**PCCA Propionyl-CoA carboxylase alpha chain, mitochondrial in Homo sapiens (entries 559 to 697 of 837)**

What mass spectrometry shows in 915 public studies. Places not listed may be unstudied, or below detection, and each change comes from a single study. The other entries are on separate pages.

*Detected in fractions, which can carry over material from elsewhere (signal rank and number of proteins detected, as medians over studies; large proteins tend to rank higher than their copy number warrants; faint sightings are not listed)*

retinal pigment epithelium, mitochondria-enriched fraction	rank 260 of 4100 (1 study)
SH-SY5Y cells, cell surface	rank 200 of 2300 (1 study)
K562 cells, mitochondria	rank 240 of 3100 (1 study)
MM.1S cells, cell surface	rank 240 of 2900 (1 study)
kidney tubulointerstitium, extracellular matrix-enriched fraction	rank 180 of 1500 (1 study)
kidney tubulointerstitium, cellular fraction	rank 220 of 2000 (1 study)
liver, low-speed pellet	rank 330 of 3600 (1 study)
cerebral cortex, synaptoneurosomes	rank 420 of 5400 (1 study)
SH-SY5Y cells, mitochondria	rank 310 of 3000 (1 study)
liver, RIPA-insoluble fraction	rank 260 of 1600 (1 study)
monocyte-derived macrophages, cell surface	rank 220 of 890 (1 study)
cerebral organoids, extracellular vesicles	rank 290 of 1300 (1 study)
hippocampus, RIPA buffer extract	rank 560 of 4200 (1 study)
substantia nigra, synaptosomes	rank 280 of 1100 (1 study)
U2OS cells, mitochondria	rank 410 of 2100 (1 study)
spinal cord, synaptoneurosomes	rank 700 of 5500 (1 study)
retina, lysis buffer extract	rank 660 of 4400 (1 study)
MIA PaCa-2 cells, cell surface	rank 380 of 1300 (1 study)
kidney organoids, cellular fraction	rank 660 of 4100 (1 study)
brain, sarkosyl-insoluble fraction	rank 560 of 2500 (1 study)
adipocytes, mitochondria	rank 600 of 2000 (1 study)
LNCaP cells, extracellular vesicles	rank 860 of 3800 (1 study)
liver, microsomes	rank 860 of 3800 (1 study)
PC-3 cells, membranes	rank 1000 of 4600 (1 study)
induced pluripotent stem cells, mitochondria-enriched membranes	rank 860 of 3300 (1 study)
angular gyrus, Sarkosyl-soluble fraction	rank 1100 of 4000 (1 study)
hippocampus, lysis buffer extract	rank 1100 of 4300 (1 study)
kidney organoids, extracellular matrix	rank 1000 of 3500 (1 study)
HEK293 cells, mitochondria	rank 1400 of 5200 (4 studies, 400 to 2100)
Huh7 cells, cytoplasm	rank 1600 of 5700 (1 study)
cerebral cortex, microvessels	rank 1700 of 6100 (1 study)

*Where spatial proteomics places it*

mitochondrion	MRC-5 cells, HFFF2 cells, fibroblasts, U2OS cells, liver, HEK293 cells, THP-1 cells, iPSC-CMs, A549 cells

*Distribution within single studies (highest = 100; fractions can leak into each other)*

biliary tract cancer cell lines 100, pleura cancer cell lines 57, liver cancer cell lines 55, pancreas cancer cell lines 54, down to skin cancer cell lines 33
SK-BR-3 cells 100, HCC1187 cells 57, HCC1569 cells 53, LCC2 cells 53, down to HCC70 cells 30
T47D cells 100, HCC1419 cells 96, MDA-MB-157 cells 77, CAL-51 cells 46, down to SUM149PT cells 29
hepatocytes 100, Kupffer cells 10, hepatic stellate cells 2, liver sinusoidal endothelial cells 1
induced pluripotent stem cells 100, HT-29 cells 89, RKO cells 23
embryoid bodies 100, embryonic stem cells 93, foreskin fibroblasts 56
REH cells cell surface 100, BV-173 cells cell surface 67, SUP-B15 cells cell surface 49, RS4;11 cells cell surface 47, down to TOM-1 cells cell surface 1
MM1 cells 100, ME-1 cells 88, Mono-Mac-6 cells 69, SET-2 cells 69, down to RS4;11 cells 6
A375 cells 100, SH-4 cells 68, RPMI-7951 cells 67, SK-MEL-1 cells 50, down to G-361 cells 31
LC4-1 cells 100, Kasumi-10 cells 82, TALL-104 cells 82, COG-LL-355h cells 80, down to COG-LL-394h cells 16
TT cells 100, KYSE-270 cells 97, SU.86.86 cells 71, COR-L24 cells 27
embryonic stem cells 100, foreskin fibroblasts 18, 2102Ep cells 5
HepG2 cells 100, PLC/PRF/5 cells 65, PH5CH hepatocytes 53, Huh7 cells 39, down to HLE cells 5
NCI-H1975 cells 100, A431 cells 92, MCF7 cells 79, NCI-H2030 cells 73, down to SK-MEL-2 cells 28
AsPC-1 cells 100, SW1990 cells 78, HPAC cells 55, MIA PaCa-2 cells 45, down to Panc 10.05 cells 13
LNCaP cells 100, HepG2 cells 41, A549 cells 17, Jurkat cells 16, down to RKO cells 3
HepG2 cells 100, PLC/PRF/5 cells 65, PH5CH cells 53, Huh7 cells 39, down to HLE cells 5
GIN8 cells 100, astrocytes 81, GIN28 cells 55, GIN31 cells 21
OVSAHO cells 100, KURAMOCHI cells 44, IGROV1 cells 32, A2780 cells 22, down to NIH:OVCAR-3 cells 9
NOMO-1 cells 100, MOLM-16 cells 36, K562 cells 26
fractions of HEK293T cells: SEC61b-positive ER membrane vesicles 100, whole 47, microsomes 31
fractions of MDA-MB-231 cells: large extracellular vesicles 100, motile vesicles 69, blebbisomes 24, small extracellular vesicles 15

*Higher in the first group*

6 Gy irradiation (48 h) vs untreated, in PBRM1 knockout cells — human 1BR3-hTERT immortalized fibroblasts — 1.9x (n=2)
gefitinib (48 h) vs untreated, both with control siRNA — human A431 epidermoid carcinoma cells — 1.3x (n=3)
adipogenic differentiation (14 days) vs undifferentiated — human bone marrow-derived mesenchymal stromal cells expanded in culture — 5x (n=5)
doxycycline-induced EWSR1-FLI1 knockdown vs untreated — human CHLA-10 Ewing sarcoma cells with doxycycline-inducible EWSR1-FLI1 shRNA — 1.6x (n=3)
cortical organoids (IDMA medium) vs undifferentiated iPSCs — 10-week cortical organoids differentiated from human induced pluripotent stem cells vs human induced pluripotent stem cells (UCLiOO017-A-1 line) — 1.9x (n=3)
cortical organoids (BrainPhys medium) vs undifferentiated iPSCs — 10-week cortical organoids differentiated from human induced pluripotent stem cells vs human induced pluripotent stem cells (UCLiOO017-A-1 line) — 2.3x (n=3)
14 days of differentiation (PBS) vs undifferentiated — human neural stem cells differentiated in culture for 14 days vs human neural stem cells in culture — 1.8x (n=3)
30 days of differentiation vs undifferentiated stem cells — human neocortex-derived neuroepithelial stem cell cultures — 3.7x (n=3)
60 days of differentiation vs undifferentiated stem cells — human neocortex-derived neuroepithelial stem cell cultures — 6.1x (n=3)
90 days of differentiation vs undifferentiated stem cells — human neocortex-derived neuroepithelial stem cell cultures — 5.5x (n=3)
120 days of differentiation vs undifferentiated stem cells — human neocortex-derived neuroepithelial stem cell cultures — 4.9x (n=2)
rosiglitazone vs solvent control — adipocytes differentiated in culture from stromal vascular fraction cells of human subcutaneous adipose tissue — 6.6x (n=7)
3D bioreactor vs 2D plate culture, exomeres — conditioned medium of human DiFi colorectal cancer cells — 8.9x (n=3)
Q-VD-OPh vs DMSO vehicle — normal human epidermal keratinocytes cultured from neonatal foreskin — quantified only in Q-VD-OPh (n=3)
5 µM FRB44 vs untreated — patient-derived GNS166 glioma stem cells cultured as adherent neural stem cell cultures — 1.5x (n=4)
5 µM FRB56 vs untreated — patient-derived GNS166 glioma stem cells cultured as adherent neural stem cell cultures — 1.6x (n=4)
gefitinib-resistant HCC827/GR vs parental HCC827 — human HCC827 lung adenocarcinoma cells — 2.9x (n=3)
chronic heat stress 39 °C for 4 days vs 37 °C, wild type — human HEK293T cells — 1.5x (n=3)
narciclasine (24 h) vs DMSO — human HMC3 microglial cells — 1.6x (n=3)
Torin2 (24 h) vs DMSO — human HMC3 microglial cells — 1.6x (n=3)
RSL3 vs vehicle (DMSO) — human HT-1080 fibrosarcoma cells — 1.5x (n=3)
serum starvation (0.01% FBS, 1 day) vs complete medium — proliferative early-passage human IMR90 lung fibroblasts — 2.1x (n=3)
induced hepatocytes vs iPSCs, both control — induced hepatocytes differentiated from human iPSCs in culture vs human induced pluripotent stem cells — 2.5x (n=5)
Ngn2-induced neurons (18 days) vs hiPSCs — human hiPSC-derived Ngn2-induced neurons vs human hiPSCs — 2.6x (n=2)
day 4 vs day 0 of neuronal differentiation — H9 human embryonic stem cells differentiating into induced neurons by NGN2 induction — 1.6x (n=2)
day 6 vs day 0 of neuronal differentiation — H9 human embryonic stem cells differentiating into induced neurons by NGN2 induction — 1.9x (n=2)
day 8 vs day 0 of neuronal differentiation — H9 human embryonic stem cells differentiating into induced neurons by NGN2 induction — 1.9x (n=2)
day 10 vs day 0 of neuronal differentiation — H9 human embryonic stem cells differentiating into induced neurons by NGN2 induction — 1.9x (n=2)
day 12 vs day 0 of neuronal differentiation — H9 human embryonic stem cells differentiating into induced neurons by NGN2 induction — 2.1x (n=2)
9 days of differentiation vs undifferentiated iPSCs — human iPSC-derived NGN2-induced glial-free excitatory neurons (igNeurons) differentiated from iPSCs — 3.3x (n=3)
day 40 neurons vs undifferentiated iPSCs — human iPSC-derived NGN2-induced glial-free excitatory neurons (igNeurons) differentiated from iPSCs — 5.4x (n=3)
day 7 of neuronal induction vs undifferentiated iPSCs — human iPSC-derived cells carrying doxycycline-inducible NGN2, cultured feeder-free — 2.4x (n=3)
day 14 of neuronal induction vs undifferentiated iPSCs — human iPSC-derived cells carrying doxycycline-inducible NGN2, cultured feeder-free — 2.6x (n=3)
iPSC 201B7 vs parental dermal fibroblasts — human induced pluripotent stem cells 201B7 vs human dermal fibroblasts HDF1388 in culture — 2.3x (n=3)
day 60 vs day 5 of maturation, wild type — human iPSC-derived cardiomyocytes — 9.4x (n=3)
day 60 vs day 5 of maturation, cTnC D65A mutant — human iPSC-derived cardiomyocytes — 5.2x (n=3)
day 7 of neuronal differentiation vs undifferentiated iPSCs — human KOLF2.1J iPSCs differentiated into neurons in culture — 2.1x (n=5)
day 10 of neuronal differentiation vs undifferentiated iPSCs — human KOLF2.1J iPSCs differentiated into neurons in culture — 2.5x (n=5)
day 14 of neuronal differentiation vs undifferentiated iPSCs — human KOLF2.1J iPSCs differentiated into neurons in culture — 2.2x (n=5)
day 21 of neuronal differentiation vs undifferentiated iPSCs — human KOLF2.1J iPSCs differentiated into neurons in culture — 1.8x (n=5)
day 28 of neuronal differentiation vs undifferentiated iPSCs — human KOLF2.1J iPSCs differentiated into neurons in culture — 1.9x (n=5)
day 5 vs day 0 of doxycycline-induced NGN3 differentiation — human NGN3-inducible iPSC-derived neurons (NGN3m line) differentiated in culture — 2.2x (n=3)
day 13 of differentiation vs day 0 iPSCs — human Ff-I01 iPSCs differentiated into hepatocyte-like cells in 2D culture — 1.9x (n=3)
day 17 of differentiation vs day 0 iPSCs — human Ff-I01 iPSCs differentiated into hepatocyte-like cells in 2D culture — 2.1x (n=2)
apical-out suspension culture vs Matrigel culture, both in differentiation medium for 6 days — human jejunal enteroids derived from adult stem cells — 1.6x (n=4)
pitavastatin (24 h) vs DMSO, in BRAF-inhibitor resistant cells — human K029A melanoma cells — 1.3x (n=3)
PMA vs untreated, in SNORD98-inactivated cells — human K562 cells with SNORD98 gene inactivated — quantified only in SNORD98 KO PMA (n=4)
imatinib-resistant ImR vs parental K562, both drug-free — human K562 chronic myeloid leukemia cells and their imatinib-resistant derivative ImR — 1.5x (n=4)
hypoxia (1% O2, 48 h) vs normoxia at day 20 — iPSC-derived kidney organoids at day 20 of differentiation — 1.8x (n=4)
differentiation day 1 (24 h) vs proliferating myoblasts (day -1) — immortalized human KM155C25 skeletal muscle satellite cells — 1.4x (n=3)
differentiation day 2 (48 h) vs proliferating myoblasts (day -1) — immortalized human KM155C25 skeletal muscle satellite cells — 1.5x (n=3)
differentiation day 3 (72 h) vs proliferating myoblasts (day -1) — immortalized human KM155C25 skeletal muscle satellite cells — 1.6x (n=3)
differentiation day 4 (96 h) vs proliferating myoblasts (day -1) — immortalized human KM155C25 skeletal muscle satellite cells — 1.8x (n=3)
10 nM R1881 vs ethanol vehicle — human LNCaP cells grown in charcoal-stripped serum medium — 1.5x (n=3)
compound T (48 h) vs DMSO — human LNCaP cells — 1.7x (n=3)
fibrotic honeycomb airways vs non-fibrotic control airways — airway cells laser-microdissected from human lung tissue sections — 1.5x (n=6)
co-culture with neural progenitor cells vs spheroids alone — human MCF-7 breast cancer cells FACS-sorted from 3D spheroids — 1.7x (n=4)
STARD7 shRNA knockdown vs control shRNA — human MCF7 breast cancer cells — 1.7x (n=3)
tamoxifen-resistant (TAMR) vs parental, both serum-starved and unstimulated — human MCF7 breast cancer cells — 1.6x (n=3)
day 2 vs day 0 of adipogenic induction, no inhibitor — human mesenchymal stem cells during induced adipogenic differentiation — 2.4x (n=3)
E14 (1 µM, 18 h) vs DMSO — human MM.1S multiple myeloma cells — 2.3x (n=4)
CAF-induced MDSC vs immature dendritic cells — monocyte-derived myeloid cells from healthy human blood donors — 1.7x (n=3)
day 10 vs day 1 of differentiation, without IGF1 — primary human myotubes differentiated in culture from skeletal muscle myoblasts in serum-free medium — 1.6x (n=4)
day 10 vs day 1 of differentiation, with IGF1 — primary human myotubes differentiated in culture from skeletal muscle myoblasts in serum-free medium — 1.5x (n=4)
day 21 neural stem cells vs day 0 iPSCs — 3D neural stem cell spheroids derived from human SBAD2 iPSCs by neural induction vs human SBAD2 induced pluripotent stem cells — 1.9x (n=5)
DOT1L inhibitor plus EZH2 inhibitor vs DMSO — human OCI-Ly8 diffuse large B cell lymphoma cells — 1.8x (n=4)
RMC-7977 (168 h) vs DMSO — human PANC-1 pancreatic cancer cells — 1.8x (n=3)
day 59 duct-like organoids vs day 13 pancreatic progenitors — pancreatic cells differentiated in vitro from human embryonic stem cell line HUES8 — 1.7x (n=3)
day 8 vs day 0 of neuronal induction, 2D culture — human ReNcell neural stem cells differentiated into neurons — 1.4x (n=2)
day 18 vs day 0 of neuronal induction, 2D culture — human ReNcell neural stem cells differentiated into neurons — 1.4x (n=2)
day 3 vs day 0 of neuronal induction, 3D culture — human ReNcell neural stem cells differentiated into neurons — 1.4x (n=2)
day 8 vs day 0 of neuronal induction, 3D culture — human ReNcell neural stem cells differentiated into neurons — 1.5x (n=2)
day 18 vs day 0 of neuronal induction, 3D culture — human ReNcell neural stem cells differentiated into neurons — 1.6x (n=2)
differentiated vs undifferentiated, wild type — human SH-SY5Y neuroblastoma cells — 2.2x (n=3)
retinoic acid in 10% FBS for 6 days vs undifferentiated — human SH-SY5Y neuroblastoma cells — 2x (n=3)
retinoic acid then retinoic acid plus TPA in 10% FBS for 6 days vs undifferentiated — human SH-SY5Y neuroblastoma cells — 2.1x (n=3)
retinoic acid then retinoic acid plus TPA in 3% FBS for 6 days vs undifferentiated — human SH-SY5Y neuroblastoma cells — 2.2x (n=3)
differentiation for 10 days vs undifferentiated, wild type — human SH-SY5Y neuroblastoma cells — 1.9x (n=3)
long-term endurance training vs untrained, in men — vastus lateralis skeletal muscle of adult men — 1.3x (n=9)
8 weeks of endurance training (resting biopsy) vs baseline resting — vastus lateralis muscle biopsies of sedentary adults with overweight or obesity — 1.5x (n=25)
3D culture vs 2D culture — human SK-HEP-1 hepatocellular carcinoma cells — 1.5x (n=4)
FB23-2 (8 µM, 24 h) vs DMSO — patient-derived SU-DIPGXIII diffuse midline glioma cells — 2x (n=3)
MZ1-resistant vs parental — human SUM159 breast cancer cells — 2.1x (n=4)
SW620 vs SW480 cells — human SW620 colorectal adenocarcinoma cells vs human SW480 colorectal adenocarcinoma cells — 1.5x (n=3)
Sertoli cell only syndrome vs obstructive azoospermia with normal spermatogenesis — formalin-fixed paraffin-embedded testis biopsies from men with azoospermia — 2.1x (n=9)